Title: VIT_11s0016g03690, Uncharacterized protein, Vitis vinifera

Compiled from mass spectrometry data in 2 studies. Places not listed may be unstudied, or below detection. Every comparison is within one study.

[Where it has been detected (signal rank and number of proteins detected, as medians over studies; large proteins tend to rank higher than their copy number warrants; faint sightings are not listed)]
berry skin (Vitis vinifera with Vitis berlandieri with Vitis riparia) [rank 540 of 1000 (1 study)]
young leaf [rank 860 of 2400 (1 study)]
young leaf (Vitis vinifera with Grapevine red blotch virus) [rank 910 of 2400 (1 study)]
leaf (Vitis vinifera with Grapevine red blotch virus) [rank 1400 of 3000 (1 study)]
leaf [rank 1400 of 2900 (1 study)]
leaf petiole (Vitis vinifera with Grapevine red blotch virus) [rank 2000 of 4000 (1 study)]
leaf petiole [rank 2500 of 3900 (1 study)]